Title: Flavobacterium johnsoniae L-glutamate gamma-semialdehyde dehydrogenase (Fjoh_1753) [A5FJ30]

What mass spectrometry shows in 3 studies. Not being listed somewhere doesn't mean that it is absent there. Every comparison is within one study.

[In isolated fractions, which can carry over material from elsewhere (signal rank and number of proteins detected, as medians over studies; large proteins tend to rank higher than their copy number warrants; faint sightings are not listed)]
- cultured cells, outer membrane: #11 of 1800 (1 study)
- cultured cells, soluble fraction: #35 of 2400 (1 study)
- cultured cells, culture medium: #47 of 1200 (1 study)
- cultured cells, membranes: #200 of 1700 (2 studies, 120 to 270)